Caenorhabditis elegans CELE_Y55F3AM.13 FH2 domain-containing protein [Q9N362]

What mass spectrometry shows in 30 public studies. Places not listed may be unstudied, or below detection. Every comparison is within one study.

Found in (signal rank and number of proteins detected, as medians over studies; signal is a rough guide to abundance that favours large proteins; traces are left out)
  gonad  no. 370 of 2500 (1 study)
  whole animal  no. 520 of 4700 (4 studies, 400 to 670)
  embryo  no. 340 of 1900 (1 study)
  whole body  no. 580 of 4700 (7 studies, 210 to 820)
  larva  no. 550 of 3300 (1 study)
  young adult  no. 550 of 3000 (4 studies, 470 to 1100)
  whole organism  no. 680 of 4100 (6 studies, 490 to 910)
  intestine  no. 560 of 2100 (1 study)
  dauer larva  no. 740 of 3100 (1 study)
  germline  no. 380 of 720 (1 study)
  adult worm  no. 700 of 2100 (1 study)
  L4 larva  no. 640 of 1700 (1 study)

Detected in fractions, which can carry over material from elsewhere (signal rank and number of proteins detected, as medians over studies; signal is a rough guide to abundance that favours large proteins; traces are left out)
  whole animal, insoluble fraction  no. 440 of 3900 (1 study)
  whole animal, polysomes  no. 430 of 2900 (1 study)

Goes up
  insoluble fraction of lysate from non-synchronized hsp-17 deletion Caenorhabditis elegans heated at 37 °C; added Hsp16.2 vs no added chaperone: 2.6-fold (n=4)
  insoluble fraction of lysate from non-synchronized hsp-17 deletion Caenorhabditis elegans heated at 37 °C; added Sip1 vs no added chaperone: 2.2-fold (n=4)

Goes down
  insoluble protein aggregates from Caenorhabditis elegans; day 6 vs day 0, wild type: 1.6-fold (n=3)

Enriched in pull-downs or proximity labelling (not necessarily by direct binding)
  immunoprecipitates from wild-type Caenorhabditis elegans at day 5 of adulthood; anti-Lys48-linked polyubiquitin IP vs anti-FLAG control IP: quantified only in K48 polyUb IP (n=3)
  anti-GFP immunoprecipitates from Caenorhabditis elegans animals; ENDU-2::EGFP pull-down vs control pull-down: 4.3-fold (n=2)